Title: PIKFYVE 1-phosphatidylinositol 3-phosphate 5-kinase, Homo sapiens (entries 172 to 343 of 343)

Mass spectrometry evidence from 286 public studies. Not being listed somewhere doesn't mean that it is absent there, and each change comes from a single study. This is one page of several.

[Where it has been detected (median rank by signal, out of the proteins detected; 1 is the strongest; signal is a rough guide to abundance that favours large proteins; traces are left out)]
  COR-L24 cells: no. 4700 of 8500 (1 study)
  HFFF-TERT fibroblasts (Homo sapiens with human cytomegalovirus): no. 3900 of 5800 (1 study)
  EOL-1 cells: no. 4000 of 5900 (1 study)
  cholangiocytes: no. 4500 of 7500 (1 study)
  iPSC-derived neurons: no. 4700 of 8100 (3 studies, 4000 to 5200)
  Flp-In 293 cells: no. 4600 of 7700 (1 study)
  MCF10A cells: no. 4500 of 7500 (2 studies, 3900 to 5200)
  neural stem cells: no. 4800 of 8400 (2 studies, 4100 to 5500)
  NCI-H1568 cells: no. 4400 of 7200 (1 study)
  differentiated neural progenitor cells: no. 4000 of 5900 (1 study)
  MEG-01 cells: no. 4500 of 7300 (2 studies, 4100 to 4900)
  SUM159PT cells: no. 4300 of 6400 (2 studies, 3900 to 4600)
  Huh7 cells (Homo sapiens with MERS coronavirus): no. 4500 of 6900 (1 study)
  HUVEC: no. 5100 of 8900 (2 studies, 4700 to 5500)
  HMy2.C1R cells: no. 4800 of 7700 (1 study)
  LNCaP cells: no. 4400 of 6300 (1 study)
  PC-3 cells: no. 4800 of 7500 (3 studies, 2800 to 5400)
  22Rv1 cells: no. 4300 of 6300 (2 studies, 3600 to 5100)
  U-87 MG cells: no. 4900 of 7900 (2 studies, 4000 to 5900)
  umbilical vein endothelial cells: no. 4500 of 6500 (1 study)
  HaCaT cells: no. 5000 of 8100 (2 studies, 3900 to 6200)
  A2780 cells: no. 4800 of 7300 (1 study)
  GAMG cells: no. 4700 of 7000 (2 studies, 4500 to 5000)
  HAP1 cells: no. 4900 of 7600 (5 studies, 2900 to 5000)
  A431 cells: no. 5000 of 7900 (1 study)
  U2OS cells: no. 4900 of 7400 (5 studies, 2900 to 5300)
  NCI-H1975 cells: no. 5000 of 7900 (1 study)
  foreskin fibroblasts: no. 4800 of 7200 (1 study)
  SU.86.86 cells: no. 5100 of 7900 (1 study)
  HEK293 Flp-In cells: no. 5300 of 8400 (1 study)
  A549 cells: no. 5400 of 8700 (4 studies, 4300 to 5700)
  placenta barrier model: no. 4900 of 7200 (1 study)
  endothelial colony forming cells: no. 5300 of 8300 (1 study)
  brain endothelial cells: no. 5400 of 8500 (1 study)
  iPSC-derived astrocytes (Homo sapiens with JC polyomavirus): no. 5100 of 7600 (1 study)
  aortic endothelial cells: no. 5600 of 8600 (1 study)
  SW620 cells: no. 5400 of 7900 (1 study)
  blood outgrowth endothelial cells: no. 5500 of 8300 (1 study)
  cardiac endothelial cells: no. 5600 of 8400 (1 study)
  SNU-C5 cells (Homo sapiens with Escherichia coli): no. 5800 of 9100 (1 study)
  SNU-C5 cells: no. 5500 of 8000 (1 study)
  liver endothelial cells: no. 5600 of 8400 (1 study)
  Flp-In T-REx 293 cells: no. 5600 of 8300 (1 study)
  pancreatic tumor: no. 5600 of 8200 (2 studies, 5100 to 6100)
  kidney endothelial cells: no. 5700 of 8500 (1 study)
  LP-1 cells: no. 5600 of 8100 (1 study)
  cultured cancer cells: no. 5700 of 8300 (1 study)
  iPSC-derived cardiomyocytes: no. 6600 of 11000 (1 study)
  NCI-H660 cells: no. 6100 of 9500 (1 study)
  PSN1 cells: no. 6000 of 8900 (1 study)
  lung endothelial cells: no. 6000 of 8500 (1 study)
  Merkel cell carcinoma xenograft tumor (Homo sapiens with Mus musculus): no. 6800 of 11000 (1 study)

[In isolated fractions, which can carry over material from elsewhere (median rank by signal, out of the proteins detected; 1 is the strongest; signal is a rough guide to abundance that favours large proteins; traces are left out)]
  HEK293T cells, FUS droplets: no. 61 of 2400 (1 study)
  brain white matter, myelin: no. 310 of 4600 (1 study)

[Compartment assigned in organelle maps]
  nucleus (UniProt gives endosome membrane and early endosome membrane): U2OS cells, CFBE41o- cells
  cytosol: NCI-H2009 cells, NCI-H727 cells

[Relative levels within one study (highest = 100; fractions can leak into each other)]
  MDA-MB-157 cells 100, HCC38 cells 83, CAL-51 cells 79, HCC1143 cells 78, down to T47D cells 49
  induced pluripotent stem cells 100, RKO cells 95, HT-29 cells 49
  OCI-AML5 cells 100, THP-1 cells 93, MM6 cells 91, SET-2 cells 81, down to SD-1 cells 14
  TMD5 cells 100, COG-LL-355h cells 99, Kasumi-10 cells 98, Kasumi-9 cells 89, down to MOLT-13 cells 28
  TT cells 100, COR-L24 cells 86, SU.86.86 cells 47, KYSE-270 cells 15
  Jurkat cells 100, SK-N-AS cells 38, HEK293T cells 35, CAL-33 cells 28
  Jurkat cells 100, SK-MEL-2 cells 98, LPS141 cells 73, K562 cells 66, down to MCF7 cells 27
  Jurkat cells 100, RKO cells 80, HEK293 cells 48, GAMG cells 28, down to MCF7 cells 4
  fractions of neural stem cells: cytosol 100, whole 84, nucleus 23

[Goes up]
  high-abundance-protein-depleted serum from adult humans | COVID-19 patients vs healthy controls | 2× (n=7)
  human hiPSC-derived Ngn2-induced neurons vs human hiPSCs | Ngn2-induced neurons (18 days) vs hiPSCs | 4.2× (n=2)
  immortalized human KM155C25 skeletal muscle satellite cells | differentiation day 4 (96 h) vs proliferating myoblasts (day -1) | 1.4× (n=3)
  human ReNcell neural stem cells differentiated into neurons | day 3 vs day 0 of neuronal induction, 2D culture | 1.5× (n=2)
  human ReNcell neural stem cells differentiated into neurons | day 8 vs day 0 of neuronal induction, 2D culture | 1.8× (n=2)
  human ReNcell neural stem cells differentiated into neurons | day 18 vs day 0 of neuronal induction, 2D culture | 1.7× (n=2)
  human ReNcell neural stem cells differentiated into neurons | day 3 vs day 0 of neuronal induction, 3D culture | 1.4× (n=2); this study has 2 more such comparisons
  human SH-SY5Y neuroblastoma cells | differentiated vs undifferentiated, wild type | 1.6× (n=3)
  human VCaP prostate cancer cells after 2 days in hormone-deprived medium | 1 nM R1881 for 28 h vs DMSO | 1.7× (n=3)

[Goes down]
  primary B cells isolated from human peripheral blood and cultured | EBV infection (4 days) vs uninfected | 1.9× (n=3)
  primary B cells isolated from human peripheral blood and cultured | EBV infection (7 days) vs uninfected | 2.3× (n=3)
  primary B cells isolated from human peripheral blood and cultured | EBV infection (14 days) vs uninfected | 2.3× (n=3)
  primary B cells isolated from human peripheral blood and cultured | EBV infection (28 days) vs uninfected | 2× (n=3)
  human HCT-116 colon cancer cells | CB039 (24 h) vs DMSO | 1.6× (n=4)
  human HCT116 cells | indisulam (24 h) vs DMSO | 1.8× (n=6)
  human HEK293T cells | MG132 vs DMSO in cysteine-free medium | 1.7× (n=4)
  proliferative early-passage human IMR90 lung fibroblasts | DMAG-17 (3 days) vs untreated | 1.5× (n=3)
  human K029A melanoma cells | chronic BRAF-inhibitor resistant vs parental, both DMSO-treated | 2.4× (n=3)
  lysosomes isolated by Lyso-IP from human K562 CRISPRi cells (total lysosomal extract) | ATP6V1E1 knockdown vs non-targeting control | 1.3× (n=3)
  human PC-3 prostate cancer cells | long-term zinc treatment vs untreated | quantified only in PC-3 control (n=3)
  human induced pluripotent stem cell-derived retinal pigment epithelium monolayers | 48 h after enzymatic dissociation vs undissociated monolayer | 1.3× (n=3)
  PMA-differentiated human THP-1 macrophages vs human THP-1 cells | PMA-differentiated M0 macrophages vs undifferentiated THP-1 monocytes | 1.6× (n=3)
  tissue-engineered human veins | reconditioning with whole blood vs decellularized | 1.3× (n=15)

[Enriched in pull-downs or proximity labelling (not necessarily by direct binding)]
  streptavidin pull-downs of BN2-labeled proteins from human cells with doxycycline-inducible APEX2-ILK | APEX2-ILK induced vs not induced | 2× (n=3)
  streptavidin pull-downs of biotinylated proteins from human Flp-In T-REx 293 cells expressing TurboID fusions | TurboID-TMEM192 vs cytosolic TurboID-NES, both after starvation and replenishment | 5.6× (n=3)
  Strep affinity pull-downs from human HEK293T cells | TwinStrep-AMPK alpha1 pull-down vs vector control pull-down | quantified only in AMPK alpha1 bait (n=3)
  anti-GFP co-IPs from human HEK293T cells expressing eGFP-tagged proteins | wild-type eGFP-FUS co-IP vs FLAG-eGFP control co-IP | quantified only in WT FUS (n=3)
  anti-GFP co-IPs from human HEK293T cells expressing eGFP-tagged proteins | P525L eGFP-FUS co-IP vs FLAG-eGFP control co-IP | quantified only in P525L FUS (n=3)
  BioID streptavidin pull-downs from human HEK293T cells | TRMT112-BirA* pull-down vs eGFP-BirA* | 2.4× (n=5)
  streptavidin pull-downs of APEX2-labelled proteins from doxycycline-induced human HEK293T cells expressing APEX2 fusion constructs | wild-type TTP-APEX2 pull-down vs GFP-APEX2 control | 2× (n=3)
  BioID1 streptavidin pull-downs from human HEK293T cells | BioID1-LRRK2 pull-down vs BioID1 tag alone | 6.7× (n=8)
  RNA-binding protein pull-downs from human Jurkat T cells co-incubated with EVs from RBE cells | EV RNA-tagged pull-down vs control, 1 h co-incubation | 3.3× (n=3)
  streptavidin pull-downs of biotinylated proteins from human Jurkat T cells | Kv1.3-TurboID fusion pull-down vs non-TurboID control pull-down | quantified only in Kv1.3-TurboID (n=3)
  streptavidin pull-downs of biotin-labelled proteins from MALT1-knockout Jurkat cells reconstituted with UltraID constructs | UltraID-MALT1 wild type vs UltraID-P2A-MALT1 control | quantified only in UltraID-MALT1 wt (n=3)
  APEX2 proximity-labelling streptavidin pull-downs from human U2OS Flp-In T-REx cells expressing mitochondria-anchored FRB-FIS1 | APEX2-ULK1-K46I vs APEX2 alone, both tethered to mitochondria | 2.9× (n=3)

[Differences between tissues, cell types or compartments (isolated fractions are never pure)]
  Homo sapiens CD4+ T cells | nucleus vs cytosol, resting cells | 2× lower (n=3)
  Homo sapiens CD4+ T cells | membrane/organelle fraction vs cytosol, resting cells | 1.8× lower (n=3)
  Homo sapiens | HT-29 cells vs iPSCs | 1.9× lower (n=3)
  human neural stem cells | nucleus vs cytosol | 4.2× lower (n=4)

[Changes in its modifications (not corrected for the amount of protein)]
  S105 phosphorylation (Q9Y2I7): human BL-2 Burkitt lymphoma cells | 30 min anti-IgM stimulation vs unstimulated, both with DMSO solvent | 2.1× higher (n=2)
  S105 phosphorylation (Q9Y2I7): human retinal pigment epithelial cells | okadaic acid vs untreated | 1.5× higher (n=3)
  S105 phosphorylation (Q9Y2I7): human RPE1 epithelial cells | DYRK1B-SFB overexpression (doxycycline, 36 h) vs DYRK1B control line | 2.8× higher (n=2)
  S105 phosphorylation (Q9Y2I7): human RPE-1 retinal pigment epithelial cells | kinase-dead DYRK1A(K188R)-SFB vs wild-type DYRK1A-SFB overexpression | 1.4× higher (n=4)
  S1544 phosphorylation (Q9Y2I7): human cardiac myocytes (HCM) in culture | 10% serum (10 min) vs untreated | 2.1× lower (n=4)
  S1544 phosphorylation (Q9Y2I7): human HaCaT cells | 10% serum (10 min) vs untreated | 2.2× lower (n=4)
  S1544 phosphorylation (Q9Y2I7): human ML-1 cells | 10% serum (10 min) vs untreated | 2.6× lower (n=4)
  S1544 phosphorylation (Q9Y2I7): human pancreatic ductal adenocarcinoma cells | copanlisib plus subasumstat (24 h) vs vehicle control (24 h) | 1.9× lower (n=3)
  S1549 phosphorylation (Q9Y2I7): human BL-2 Burkitt lymphoma cells | 30 min anti-IgM stimulation vs unstimulated, both with DMSO solvent | 1.7× higher (n=2)
  S1549 phosphorylation (Q9Y2I7): human foreskin fibroblast HFF-1 cells | monkeypox virus infection (24 h) vs mock | 2.4× higher (n=5)
  S1549 phosphorylation (Q9Y2I7): human OVCAR5 ovarian cancer cells | cisplatin for 24 h vs untreated, V5 control cells | quantified only in V5 cisplatin 24h (n=4)
  S1549 phosphorylation (Q9Y2I7): human OVCAR5 ovarian cancer cells | cisplatin for 24 h vs untreated, V5-CT45 cells | quantified only in CT45 cisplatin 24h (n=4)
  S1549 phosphorylation (Q9Y2I7): human RPE1 epithelial cells | DYRK1B-SFB overexpression (doxycycline, 36 h) vs DYRK1B control line | 2.8× higher (n=2)
  S1754 phosphorylation (Q9Y2I7): human 59M ovarian cancer cells | CT45 siRNA vs control siRNA, untreated | 2.5× lower (n=4)
  S1754 phosphorylation (Q9Y2I7): human 59M ovarian cancer cells | CT45 siRNA vs control siRNA, carboplatin | 3× lower (n=4)
  S1754 phosphorylation (Q9Y2I7): human BL-2 Burkitt lymphoma cells | 30 min anti-IgM stimulation vs unstimulated, both with DMSO solvent | 2.1× lower (n=2)
  S1754 phosphorylation (Q9Y2I7): human coronary artery endothelial cells in culture | VEGFA (15 min) vs untreated | 2.1× lower (n=4)
  S1754 phosphorylation (Q9Y2I7): human HaCaT cells | 10% serum (10 min) vs untreated | 2.6× lower (n=4)
  S1754 phosphorylation (Q9Y2I7): human OVCAR-8 ovarian cancer cells | brigatinib (2.5 µM, 24 h) vs untreated | 1.7× higher (n=3)
  S1754 phosphorylation (Q9Y2I7): human PANC-1 pancreatic carcinoma cells | vvDD-IL2 vaccinia virus infection vs mock | 1.5× lower (n=4)
  S1754 phosphorylation (Q9Y2I7): human retinal pigment epithelial cells | USP7 inhibitor (2 h) vs untreated | 2× lower (n=3)
  S1754 phosphorylation (Q9Y2I7): human retinal pigment epithelial cells | USP7 inhibitor (4 h) vs untreated | 2.1× lower (n=2)
  S1754 phosphorylation (Q9Y2I7): human retinal pigment epithelial cells | okadaic acid vs untreated | 1.4× lower (n=3)
  S1754 phosphorylation (Q9Y2I7): human skin-derived mast cells cultured from skin | SCF (8 min) vs untreated | 3.1× lower (n=3)
  S1754 phosphorylation (Q9Y2I7): human skin-derived mast cells cultured from skin | SCF (30 min) vs untreated | 3× lower (n=3)
  S1754 phosphorylation (Q9Y2I7): human skin-derived mast cells cultured from foreskin tissue | SCF (8 min) vs untreated | 3.1× lower (n=3)
  S1754 phosphorylation (Q9Y2I7): human skin-derived mast cells cultured from foreskin tissue | SCF (30 min) vs untreated | 3× lower (n=3)
  S1754 phosphorylation (Q9Y2I7): human pluripotent stem cells differentiating into cerebral organoids | 8 days vs 0 min of differentiation | 1.3× higher (n=4)
  S20 phosphorylation (Q9Y2I7): human cardiac myocytes (HCM) in culture | 10% serum (10 min) vs untreated | 2.7× lower (n=4)
  S20 phosphorylation (Q9Y2I7): human OVCAR5 ovarian cancer cells | cisplatin for 24 h vs untreated, V5-CT45 cells | 3.2× higher (n=4)
  S20 phosphorylation (Q9Y2I7): human WM239a melanoma cells stably expressing BRAF V600E | trametinib (1 µM, 2 h) vs DMSO | 11× lower (n=4)
  S23 phosphorylation (Q9Y2I7): human cardiac myocytes (HCM) in culture | 10% serum (10 min) vs untreated | 6.6× higher (n=4)
  S23 phosphorylation (Q9Y2I7): human ML-1 cells | 10% serum (10 min) vs untreated | 44× higher (n=4)
  S23 phosphorylation (Q9Y2I7): human WM239a melanoma cells stably expressing BRAF V600E | trametinib (1 µM, 2 h) vs DMSO | 3.2× lower (n=4)
  S291 phosphorylation (Q9Y2I7): human ML-1 cells | 10% serum (10 min) vs untreated | 12× higher (n=4)
  S299 phosphorylation (Q9Y2I7): human BL-2 Burkitt lymphoma cells | 30 min anti-IgM stimulation vs unstimulated, both with DMSO solvent | 1.7× lower (n=2)
  S299 phosphorylation (Q9Y2I7): human cardiac myocytes (HCM) in culture | 10% serum (10 min) vs untreated | 1.7× lower (n=4)
  S299 phosphorylation (Q9Y2I7): human HaCaT cells | 10% serum (10 min) vs untreated | 2.5× lower (n=4)
  S299 phosphorylation (Q9Y2I7): human RPE1 epithelial cells | DYRK1B-SFB overexpression (doxycycline, 36 h) vs DYRK1B control line | 1.3× higher (n=2)
  S307 phosphorylation (Q9Y2I7): human 59M ovarian cancer cells | CT45 siRNA vs control siRNA, carboplatin | 4× lower (n=4)
  S307 phosphorylation (Q9Y2I7): human hepatocellular carcinoma cells, phosphopeptide-enriched | glucagon vs vehicle | 4.4× higher (n=4)
  S307 phosphorylation (Q9Y2I7): human Jurkat T cells | activation for 6 h vs unstimulated | 1.9× lower (n=3)
  S307 phosphorylation (Q9Y2I7): human RPE1 epithelial cells | DYRK1B-SFB overexpression (doxycycline, 36 h) vs DYRK1B control line | 1.3× lower (n=2)
  S307 phosphorylation (Q9Y2I7): differentiated human SGBS adipocytes at day 12 | 2 µM rosiglitazone vs solvent control | 8× higher (n=4)
  S307 phosphorylation (Q9Y2I7): differentiated human SGBS adipocytes at day 12 vs human SGBS preadipocytes | differentiated adipocytes (solvent) vs preadipocytes | 9.5× lower (n=4)
  S307 phosphorylation (Q9Y2I7): human SH-SY5Y neuroblastoma cells, serum-starved for 4 h | insulin (10 nM, 15 min) vs unstimulated | 1.7× higher (n=5)
  S307 phosphorylation (Q9Y2I7): human SH-SY5Y neuroblastoma cells, serum-starved for 4 h | IGF-1 (10 nM, 15 min) vs unstimulated | 1.6× higher (n=6)
  S307 phosphorylation (Q9Y2I7): human SH-SY5Y neuroblastoma cells, serum-starved for 4 h | 1Ins analog (10 nM, 15 min) vs unstimulated | 1.7× higher (n=6)
  S307 phosphorylation (Q9Y2I7): human skin-derived mast cells cultured from skin | SCF (8 min) vs untreated | 2.3× higher (n=3)
  S307 phosphorylation (Q9Y2I7): human pluripotent stem cells differentiating into cerebral organoids | 8 days vs 0 min of differentiation | 1.6× higher (n=4)
  S312 phosphorylation (Q9Y2I7): human retinal pigment epithelial cells | USP7 inhibitor (4 h) vs untreated | 1.5× higher (n=2)
  S312 phosphorylation (Q9Y2I7): human retinal pigment epithelial cells | okadaic acid vs untreated | 2.5× higher (n=3)
  S318 phosphorylation (Q9Y2I7): human BT-474 cells | 10% serum (10 min) vs untreated | 1.8× lower (n=4)
  S318 phosphorylation (Q9Y2I7): human ML-1 cells | 10% serum (10 min) vs untreated | 66× lower (n=4)
  S329 phosphorylation (Q9Y2I7): human skin-derived mast cells cultured from skin | SCF (30 min) vs untreated | quantified only in SCF 30 min (n=3)
  S329 phosphorylation (Q9Y2I7): human skin-derived mast cells cultured from foreskin tissue | SCF (30 min) vs untreated | quantified only in SCF 30 min (n=3)
  S475 phosphorylation (Q9Y2I7): human 59M ovarian cancer cells | CT45 siRNA vs control siRNA, carboplatin | quantified only in siCtrl carboplatin (n=4)
  S475 phosphorylation (Q9Y2I7): washed blood platelets from healthy adult volunteers | CRP-XL (10 µg/ml, 5 min) vs resting | 3× lower (n=5)
  S475 phosphorylation (Q9Y2I7): human NCI-H358 lung cancer cells | MRTX1257 (24 h) vs DMSO | 1.4× higher (n=4)
  S475 phosphorylation (Q9Y2I7): human PANC-1 pancreatic carcinoma cells | vvDD-IL2 vaccinia virus infection vs mock | 1.4× lower (n=4)
  S76 phosphorylation (Q9Y2I7): human cardiac myocytes (HCM) in culture | 10% serum (10 min) vs untreated | 3× lower (n=4)
  S76 phosphorylation (Q9Y2I7): human DLD-1 cells | 10% serum (10 min) vs untreated | 22× lower (n=4)
  S76 phosphorylation (Q9Y2I7): human HaCaT cells | 10% serum (10 min) vs untreated | 7.5× lower (n=4)
  S88 phosphorylation (Q9Y2I7): human BL-2 Burkitt lymphoma cells | 30 min anti-IgM stimulation vs unstimulated, both with DMSO solvent | 1.4× lower (n=2)
  T309 phosphorylation (Q9Y2I7): human retinal pigment epithelial cells | okadaic acid vs untreated | 2.2× higher (n=3)
  T477 phosphorylation (Q9Y2I7): washed blood platelets from healthy adult volunteers | CRP-XL (10 µg/ml, 5 min) vs resting | 1.3× higher (n=5)
  T90 phosphorylation (Q9Y2I7): human DLD-1 cells | 10% serum (10 min) vs untreated | 7.2× lower (n=4)
  Y1772 phosphotyrosine (Q9Y2I7): human TMD8 lymphoma cells expressing BTK | BTK L528W vs wild-type BTK, both DMSO-treated | 1.3× higher (n=2)